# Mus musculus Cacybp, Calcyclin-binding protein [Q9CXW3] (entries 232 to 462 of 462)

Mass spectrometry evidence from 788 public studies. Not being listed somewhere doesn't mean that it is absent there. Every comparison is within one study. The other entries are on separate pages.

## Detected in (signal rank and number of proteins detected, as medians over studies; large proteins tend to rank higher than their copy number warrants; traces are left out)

- cultured hippocampal neurons | #1300 of 4400 (1 study)
- germinal vesicle oocytes | #1200 of 3800 (2 studies, 1000 to 1500)
- left atrium | #1500 of 5300 (2 studies, 1400 to 1600)
- lung | #1500 of 5400 (20 studies, middle half 1200 to 1700)
- cortex | #1000 of 2500 (5 studies, 380 to 1300)
- microglia | #1500 of 5600 (8 studies, middle half 1300 to 1600)
- MH22a cells | #1600 of 6300 (1 study)
- ventral mesencephalon | #790 of 1500 (1 study)
- podocytes | #1500 of 5500 (2 studies, 1000 to 2000)
- thalamus | #1500 of 5200 (2 studies, 990 to 2000)
- glomerulus | #1500 of 5100 (4 studies, 860 to 4200)
- saliva | #1100 of 2700 (1 study)
- colon | #1200 of 3400 (11 studies, middle half 1200 to 1300)
- hippocampal CA pyramidal cell layer | #1300 of 3800 (1 study)
- tendon | #1300 of 3600 (1 study)
- right atrium | #1600 of 5500 (2 studies, 1500 to 1600)
- bone marrow-derived dendritic cells | #1100 of 2900 (2 studies, 940 to 1300)
- stomach | #1800 of 7700 (3 studies, 1700 to 1900)
- thoracic aorta | #1900 of 7900 (1 study)
- colon epithelial cells | #1500 of 4700 (5 studies, 550 to 2600)
- nucleus accumbens | #930 of 1900 (3 studies, 870 to 1200)
- B cells | #1700 of 6000 (3 studies, 960 to 1800)
- dorsal root ganglion macrophages | #940 of 1900 (1 study)
- blood plasma | #1100 of 2400 (1 study)
- oocytes and preimplantation embryos | #1100 of 2600 (1 study)
- muscle stem cells | #1700 of 5900 (2 studies, 650 to 2700)
- cortical astrocytes | #1800 of 6500 (1 study)
- spinal cord stem cell cultures | #1600 of 4900 (1 study)
- glomerular endothelial cells | #1400 of 4000 (1 study)
- subcutaneous white adipose tissue | #1800 of 6100 (3 studies, 1700 to 1800)
- MIN6 cells | #1800 of 5600 (2 studies, 1000 to 2500)
- peritoneal exudate cells | #1600 of 4700 (1 study)
- liver | #1600 of 4800 (84 studies, middle half 1200 to 2000)
- bone marrow-derived macrophages (Mus musculus with Mycobacterium avium) | #1100 of 2100 (1 study)
- soleus muscle | #1700 of 4900 (4 studies, 1400 to 2800)
- subcutaneous adipose tissue | #1900 of 6200 (2 studies, 1400 to 2300)
- suprachiasmatic nucleus | #920 of 1500 (1 study)
- muscle-tendon junction | #1400 of 3400 (1 study)
- gonadal white adipocytes | #2100 of 7600 (1 study)
- sublingual gland | #1500 of 3900 (1 study)
- kidney | #1800 of 5500 (22 studies, middle half 1500 to 2000)
- cecum | #1600 of 4200 (1 study)
- dentate gyrus granule cell layer | #1500 of 3700 (1 study)
- left ventricle | #1700 of 4800 (5 studies, 1400 to 2500)
- synovial fluid | #1100 of 2000 (1 study)
- right ventricle | #1800 of 4900 (3 studies, 1500 to 2200)
- hepatocytes | #2100 of 6600 (3 studies, 1400 to 4100)
- caudate putamen | #990 of 1500 (1 study)
- cortical thymic epithelial cells | #1400 of 2900 (1 study)
- bone marrow-derived dendritic cells (Mus musculus with Murine coronavirus) | #1300 of 2600 (1 study)
- muscle | #1600 of 3500 (2 studies, 1400 to 1700)
- peritoneal mast cells | #1800 of 4700 (1 study)
- colon (Mus musculus with Citrobacter rodentium) | #1800 of 4700 (1 study)
- Purkinje cells | #1300 of 2600 (1 study)
- skin | #1400 of 2700 (3 studies, 1400 to 1800)
- mast cells | #2100 of 6600 (1 study)
- heart | #1600 of 3800 (30 studies, middle half 1300 to 2000)
- liver endothelial cells | #1800 of 4100 (1 study)
- submandibular gland | #1800 of 3900 (1 study)
- aorta | #1900 of 4400 (3 studies, 1300 to 2300)
- skeletal muscle | #1700 of 3600 (13 studies, middle half 1300 to 2000)
- kidney abscess (Mus musculus with Staphylococcus aureus) | #1300 of 2100 (1 study)
- hippocampal slice culture | #1200 of 1700 (1 study)
- intestinal epithelial cells | #2500 of 7300 (1 study)
- colon epithelium (Mus musculus with Citrobacter rodentium) | #2300 of 6300 (1 study)
- monocytic MDSCs | #1300 of 1900 (1 study)
- mesangial cells | #1800 of 3500 (1 study)
- heart infarct border zone | #1700 of 2900 (1 study)
- primary hepatocytes | #2200 of 4900 (2 studies, 1600 to 2900)
- inhibitory forebrain neurons | #2000 of 3800 (1 study)
- small intestine epithelium | #2100 of 4200 (2 studies, 1800 to 2400)
- rectus femoris muscle | #1700 of 2700 (1 study)
- superior mesenteric artery | #1600 of 2400 (1 study)
- sperm | #2300 of 4600 (2 studies)
- activated CD4+ T cells | #2400 of 4600 (2 studies, 2200 to 2500)
- cerebrospinal fluid | #1800 of 2800 (1 study)
- liver-recruited macrophages | #2400 of 4600 (1 study)
- circle of Willis | #2300 of 4000 (1 study)
- gastrocnemius muscle | #2300 of 4100 (3 studies)
- nucleus pulposus | #2600 of 4300 (1 study)
- kidney tubules | #3100 of 6100 (2 studies, 2800 to 3300)
- dentate gyrus | #2900 of 4700 (1 study)
- hippocampal graft (Homo sapiens with Mus musculus) | #4400 of 7600 (1 study)

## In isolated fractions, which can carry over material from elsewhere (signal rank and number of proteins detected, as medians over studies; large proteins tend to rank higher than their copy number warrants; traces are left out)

- MC38 cells, culture medium | #57 of 1800 (1 study)
- embryonic stem cells, cytosol | #140 of 3300 (1 study)
- C2C12 cells, cytoplasm | #220 of 6900 (1 study)
- 3T3-J2 fibroblasts, culture medium | #110 of 1100 (1 study)
- cortical cultures, culture medium (Mus musculus with Human alphaherpesvirus 1) | #180 of 2600 (1 study)
- stem cells, chromatin | #240 of 4300 (1 study)
- Neuro-2a cells, soluble fraction | #140 of 1300 (1 study)
- cortical neuron neurites, neurites | #310 of 4500 (1 study)
- cortical cultures, culture medium | #240 of 2500 (1 study)
- cortical neuron soma, soma | #390 of 5800 (1 study)
- blood plasma, extracellular vesicles | #240 of 1500 (1 study)
- pancreatic cancer cells, culture medium | #330 of 2800 (1 study)
- mesothelial cells, cytosol | #440 of 4200 (1 study)
- embryonic stem cells, nucleus | #450 of 4200 (3 studies, 280 to 820)
- induced regulatory T cells, cell surface | #340 of 2400 (1 study)
- epiblast stem cells, chromatin | #460 of 4000 (1 study)
- embryonic stem cells, chromatin | #460 of 3500 (3 studies, 440 to 810)
- bone marrow, cytoplasm | #710 of 7300 (1 study)
- iKras PDAC cells, OOPS organic phase | #420 of 2600 (1 study)
- 4T1 cells, extracellular vesicles | #280 of 1100 (1 study)
- frontal cortex, synaptosomes | #480 of 3000 (1 study)
- cancer-associated fibroblasts, culture medium | #510 of 3400 (1 study)
- brain endothelial cells, culture medium | #400 of 2000 (1 study)
- lung, nuclear extract | #780 of 7400 (1 study)
- cytotoxic T cells, culture medium | #310 of 1000 (1 study)
- embryonic stem cells, nuclear extract | #550 of 3200 (2 studies, 220 to 870)
- early differentiated embryonic stem cells, chromatin | #620 of 4200 (1 study)
- embryonic fibroblasts, chromatin gradient fraction 4 | #420 of 1900 (1 study)
- T-cell blasts, exosomes | #600 of 3500 (1 study)
- small intestinal epithelial cells, cytosol | #720 of 4900 (1 study)
- MH-S cells, extracellular vesicles | #680 of 4300 (1 study)
- E0771 LM2 cells, plasma membrane | #600 of 3300 (1 study)
- hippocampus, cytosol | #950 of 7800 (1 study)
- brain microvessels, microvascular fragments | #1000 of 9100 (1 study)
- astrocytes, culture medium | #640 of 3400 (1 study)
- cytotoxic T cells, extracellular vesicles | #460 of 1500 (1 study)
- hepatic stellate cells, cytosol | #650 of 3100 (1 study)
- primary myoblasts, cytoplasm | #730 of 3800 (1 study)
- inferior colliculus, synaptosome-enriched P2 fraction | #840 of 4700 (1 study)
- cerebral cortex, cytosol | #1100 of 8200 (1 study)
- SCLC cells, extracellular vesicles | #590 of 2300 (1 study)
- embryonic fibroblasts, culture medium | #580 of 2200 (2 studies, 230 to 930)
- GT1-7 cells, mitochondria | #770 of 3400 (1 study)
- iKras PDAC cells, RNA-bound proteins (OOPS interface) | #620 of 2200 (1 study)
- brain and spinal cord, myelin | #900 of 4400 (1 study)
- T-cell blasts, T-cell immunological synaptosomes | #780 of 3300 (1 study)
- kidney, nuclear extract | #1200 of 7200 (1 study)
- embryonic stem cells, mitotic chromosomes | #770 of 3100 (1 study)
- retina photoreceptor segments, photoreceptor segments | #770 of 3000 (1 study)
- bone marrow neutrophils, neutrophil extracellular traps (Mus musculus with SFTS virus) | #910 of 4200 (1 study)
- intestinal organoids, mitochondria | #740 of 2700 (1 study)
- gonadal white adipocytes, culture medium | #1200 of 6900 (1 study)
- embryonic fibroblasts, membranes | #890 of 3700 (1 study)
- pancreas, soluble fraction | #940 of 4000 (1 study)
- liver, nuclear extract | #1200 of 6500 (1 study)
- brain, synaptoneurosomes | #980 of 4300 (1 study)
- retina outer nuclear layer, outer nuclear layer | #910 of 3200 (1 study)
- striatum, synaptosomes | #1400 of 7800 (1 study)
- liver, post-nuclear supernatant | #1000 of 3800 (1 study)
- heart left ventricle, soluble fraction | #1000 of 3800 (1 study)
- hippocampus, synaptosomes | #1600 of 8100 (1 study)
- GT1-7 cells, light organelle pellet | #1000 of 3500 (1 study)
- cerebral cortex, synaptosomes | #1600 of 8100 (1 study)
- C2C12 cells, nucleus | #1400 of 5800 (1 study)
- cerebral cortex, synaptoneurosomes | #1800 of 8600 (1 study)
- liver, cytoplasm | #1600 of 6600 (1 study)
- bone marrow neutrophils, neutrophil extracellular traps | #1400 of 4600 (1 study)
- mesothelial cells, membranes | #1600 of 6000 (1 study)
- bone marrow, membranes | #2000 of 8500 (1 study)

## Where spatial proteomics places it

- cytosol | RAW264.7 cells
- cytoplasm | liver

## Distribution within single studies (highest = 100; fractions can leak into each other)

- blastocyst 100, morula 47, germinal vesicle oocytes 44, 8-cell embryo 23, down to 2-cell embryo 21
- thymus 100, spleen 45, lung 9, kidney 1
- blastocyst 100, morula 59, late 1-cell embryo 43, late 2-cell embryo 42, down to 8-cell embryo 36
- BV-2 cells 100, cultured microglia 36, microglia 12
- bone marrow 100, brain 93, spleen 93, small intestine 79, down to heart 39
- dorsal root ganglion 100, dorsal spinal cord 90, paw skin 70, sciatic nerve 31
- fractions of neural stem cells: cytosol 100, whole 64, nucleus 16
- fractions of 4T1 cells: large extracellular vesicles 100, 2800 g pellet 77, blebbisomes 52, motile vesicles 43, down to small extracellular vesicles 24

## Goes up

- conditioned medium of lethally irradiated mouse 3T3-J2 fibroblast feeder cells | low-quality vs standard-quality feeder layer, medium at 16 h | 2.2-fold (n=3)
- primary B cells from mouse lymph nodes, activated in culture | LPS + IL-4 stimulation vs naive | 1.8-fold (n=3)
- primary B cells from mouse lymph nodes | activated vs naive | 2.1-fold (n=3)
- CD19+ B cells sorted from lymph nodes of adult C57BL/6 mice | LPS and IL-4 (24 h) vs naive | 2.4-fold (n=3)
- B cells purified from lymph nodes of adult C57BL/6 mice | anti-CD40 (40 h) vs naive | 1.6-fold (n=3)
- B cells purified from lymph nodes of adult C57BL/6 mice | anti-CD40 + IL-4 (40 h) vs naive | 1.9-fold (n=3)
- B cells purified from lymph nodes of adult C57BL/6 mice | anti-IgM (40 h) vs naive | 2.6-fold (n=3)
- B cells purified from lymph nodes of adult C57BL/6 mice | anti-IgM + anti-CD40 (40 h) vs naive | 3.1-fold (n=3); this study has 2 more such comparisons
- blastocysts from C57BL/6J female x PWK/PhJ male mice, cultured in vitro from 8-cell embryos vs full-grown oocytes of C57BL/6J female mice | blastocyst vs full-grown oocyte | 2.5-fold (n=2)
- myelin purified from brains of mice | Fa2h knockout vs wild type, at 13 months of age | 1.5-fold (n=3)
- CD8+ T cells from wild-type mice | CD3/CD28 stimulation for 48 h vs not stimulated, Foxk1 knockout | 2.1-fold (n=4)
- mouse embryonic fibroblasts and early iPSC colonies during reprogramming with Yamanaka factors | day 3 vs day 0 of reprogramming, wild-type | 2.3-fold (n=3)
- mouse embryonic fibroblasts and early iPSC colonies during reprogramming with Yamanaka factors | day 3 vs day 0 of reprogramming, CYLD-deficient | 1.7-fold (n=3)
- mouse CCE embryonic stem cells | wild-type LSD1 rescue vs Lsd1 knockout | 1.4-fold (n=4)
- mouse CCE embryonic stem cells | catalytic-mutant LSD1 (A540E/K662A) rescue vs Lsd1 knockout | 1.3-fold (n=4)
- heart tissue of mice | heterozygous Chchd10 mutant knock-in vs wild type | 1.7-fold (n=4)
- mouse macrophages in culture | Neisseria OMVs (50 µg/mL, 24 h) vs PBS | 1.5-fold (n=3)
- cultured primary mouse mast cells | IL-4 and IL-33 vs untreated | 1.6-fold (n=4)
- cultured primary mouse mast cells | IgE, IL-4 and IL-33 vs untreated | 1.7-fold (n=4)
- oocyte-like cells (mini-oocytes) induced in culture from mouse embryonic stem cells vs fully grown oocytes collected from ovaries of mice | 4F mini-oocytes (day 21) vs in vivo fully grown oocytes | 3.1-fold (n=3)
- oocyte-like cells (mini-oocytes) induced in culture from mouse embryonic stem cells vs fully grown oocytes collected from ovaries of mice | 8F mini-oocytes (day 21) vs in vivo fully grown oocytes | 3-fold (n=3)
- mouse oocytes and preimplantation embryos | morula vs 8-cell embryo | 1.6-fold (n=3)
- naive CD4+ T cells purified from spleens of mice | 24 h activation with anti-CD3/CD28 vs resting, young mice | 1.8-fold (n=3)
- mouse NIH-3T3 fibroblasts | valinomycin vs vehicle | 1.9-fold (n=3)
- right ventricle of mice | Pkp2 conditional knockout vs control | 1.4-fold (n=5)
- tibialis anterior skeletal muscle of adult mice | p300/CBP double knockout (day 3) vs wild type | 1.4-fold (n=3)

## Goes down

- splenic follicular B cells from mice, sorted and activated in culture with anti-IgM and IL-4 for 24 h | Myc knockout vs control | 1.6-fold (n=3)
- single pre-implantation mouse embryos | mTOR inhibitor (5 days) vs normal E4.5 | 1.6-fold (n=4)
- brain of C57BL/6J mice | 4 weeks vs 1 week of age | 1.6-fold (n=9)
- C2C12 mouse myoblast cells | Zbed6 knockout vs wild type | 1.6-fold
- cultured mouse cells with mutant ZNG1 vs cultured mouse cells with wild-type ZNG1 | ZNG1 mutant vs wild type, both with Beng50 | 1.7-fold (n=4)
- mouse embryonic fibroblasts and early iPSC colonies during reprogramming with Yamanaka factors | CYLD-deficient vs wild-type, day 3 of reprogramming | 2.7-fold (n=3)
- mouse embryonic fibroblasts and early iPSC colonies during reprogramming with Yamanaka factors | CYLD-deficient vs wild-type, day 4 of reprogramming | 2.4-fold (n=3)
- mouse EPP2 pancreatic cancer cells with doxycycline-induced Cas9 | Ctu1 knockout vs control, both with 50 nM rapamycin | 1.6-fold (n=5)
- mouse EPP2 pancreatic cancer cells with doxycycline-induced Cas9 | Elp3 knockout vs control, both with 50 nM rapamycin | 1.7-fold (n=5)
- neutrophils differentiated from mouse Hoxb8 cells for 4 days vs mouse Hoxb8 cell-derived progenitors, before differentiation | day 4 neutrophils vs day 0 progenitors, control cells | 2.5-fold (n=3)
- mini-gut organoids grown from mouse Lgr5+ intestinal stem cells in Matrigel | differentiated enterocyte-like state (Wnt inhibition with IWP-2) vs crypt-like state (Wnt stimulation with CHIR99021) | 1.6-fold (n=3)
- mini-gut organoids grown in Matrigel from mouse Lgr5+ intestinal stem cells | differentiated (Wnt inhibition, IWP-2) vs crypt-like (Wnt stimulation, CHIR99021) | 1.6-fold (n=3)
- liver of BALB/c nude mice | SEKI melanoma xenograft cachexia vs tumour-free controls, females | 1.3-fold (n=2)
- oocytes isolated from mouse ovaries | postnatal day 5 vs day 2 | 1.6-fold (n=6)
- oocytes isolated from mouse ovaries | postnatal day 15 vs day 10 | 1.9-fold (n=6)
- synaptic membrane fraction from striatum of mice | glutamatergic neuron-specific Fbxo7 knockout vs wild type | 3.1-fold (n=3)
- testis of six-week-old male C57 mice | NHWD870 (4 mg/kg, 3 weeks) vs untreated | 1.4-fold (n=3)

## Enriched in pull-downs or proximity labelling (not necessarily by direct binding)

- biotin-labeled proteins enriched from mouse cerebellum after in vivo photo-proximity labeling with GRID2 nanobody Nb381-DBF and labeling reagent 1 | light irradiation (100 mA) vs no light | 2.1-fold (n=2)
- anti-FLAG pull-downs from crosslinked chromatin of mouse embryonic stem cells | wild-type Morc3-3xFLAG rescue pull-down vs untagged control pull-down | 6.9-fold (n=3)
- anti-FLAG immunoprecipitates from mouse embryonic stem cells | tagged Ago2 pull-down vs untagged control | quantified only in Ago2 bait (n=3)
- streptavidin pull-downs of biotinylated proteins from mouse im-PSC-C2 pancreatic fibroblasts | BirA*-ILK proximity labelling vs BirA* control | quantified only in ILK bait (n=3)
- streptavidin pull-downs from medial forebrain bundle of adult mice with APEX2 expressed in dopaminergic neurons | APEX2 labeling vs APEX2-negative control | quantified only in MFB APEX2 (n=4)
- RIME antibody pull-downs from mouse Neuro-2a cells | anti-ARGLU1 pull-down vs IgG, both vehicle-treated | 9.6-fold (n=2)
- streptavidin pull-downs from mouse N2a cells stably expressing myc-APEX2-CCNF | APEX2-CCNF biotinylation with biotin-phenol vs without biotin-phenol | 4.4-fold (n=3)
- streptavidin pull-downs of APEX2-biotinylated proteins from the substantia nigra pars compacta of adult mice with Anxa1-Cre-targeted dopamine neurons | Anxa1-Cre APEX2 pull-down vs Cre-negative control, Lrrk2 G2019S vehicle | 12-fold (n=3)
- streptavidin pull-downs from ventral midbrain of adult mice with APEX2 expressed in dopaminergic neurons | APEX2 labeling vs APEX2-negative control | quantified only in VM APEX2 (n=4)

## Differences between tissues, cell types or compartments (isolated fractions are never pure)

- extracellular vesicles from mouse 4T1 breast cancer cells | MoVes vs small EVs | 1.9-fold higher (n=3)
- extracellular vesicles from mouse 4T1 breast cancer cells | MoVes vs large EVs | 2.7-fold lower (n=3)
- Mus musculus | brain capillary fraction vs whole brain lysate | 5.2-fold lower (n=4)
- FACS-sorted cells from mouse embryonic stem cell-derived gastruloids | BFP-positive vs reporter-negative cells | 2.2-fold higher (n=3)
- Mus musculus | kidney vs brain | 1.6-fold lower (n=2)
- Mus musculus | liver vs brain | 1.5-fold lower (n=2)
- Mus musculus | lung vs kidney | 5.7-fold higher (n=3)
- Mus musculus nuclear extract | lung vs liver, ZT7 | 2-fold higher (n=3)
- mouse neural stem cells | nucleus vs whole cell input | 4.1-fold lower (n=4)
- mouse neural stem cells | nucleus vs cytosol | 6.3-fold lower (n=4)
- Mus musculus | podocytes vs endothelial cells | 2.4-fold lower (n=5)
- Mus musculus | preCFU-E vs preMegE, both wild type | 1.5-fold higher (n=3)
- Mus musculus | epithelial cell-enriched fraction vs whole jejunum tissue | 1.6-fold lower (n=9)
- Mus musculus T-cell blasts | TIS vs parental cell lysate | 1.6-fold lower (n=3)
- Mus musculus T-cell blasts | exosomes vs parental cell lysate | 4.1-fold lower (n=3)
- Mus musculus T-cell blasts | TIS vs parental cell lysate | 4.2-fold lower (n=3)
- Mus musculus | thymus vs spleen | 1.9-fold higher (n=3)